## Phi77 ORF014-like protein, phage anti-repressor protein (SAUSA300_1966), Staphylococcus aureus

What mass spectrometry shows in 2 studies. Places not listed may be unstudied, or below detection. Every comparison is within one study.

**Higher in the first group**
6 µM L15 (5 h) vs DMSO, in Staphylococcus aureus USA300 Lac (JE2) cells: 7.8-fold (n=4)

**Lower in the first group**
6 h vs 3 h of growth, in secreted proteins from Staphylococcus aureus USA300 LAC cultures grown in TSB: 2.9-fold (n=4)
16 h vs 3 h of growth, in secreted proteins from Staphylococcus aureus USA300 LAC cultures grown in TSB: 4.9-fold (n=4)